I79_004974, Retrovirus-related Gag polyprotein, Cricetulus griseus

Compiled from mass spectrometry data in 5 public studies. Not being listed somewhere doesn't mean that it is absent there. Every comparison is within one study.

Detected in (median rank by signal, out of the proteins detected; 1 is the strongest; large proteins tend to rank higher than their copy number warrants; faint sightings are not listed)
CHO-K1GS cells; #1200 of 4700 (1 study)
CHO-K1 cells; #1200 of 3700 (4 studies, 360 to 1900)

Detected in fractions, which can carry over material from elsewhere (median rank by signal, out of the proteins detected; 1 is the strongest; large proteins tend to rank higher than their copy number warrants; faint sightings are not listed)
CHO cells, subcellular fractions pooled; #1200 of 4600 (1 study)

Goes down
non-antibody-producing CHO-K1GS cells grown in shake-flask culture; stationary phase (168 h) vs exponential growth phase (96 h): 2.2-fold (n=4)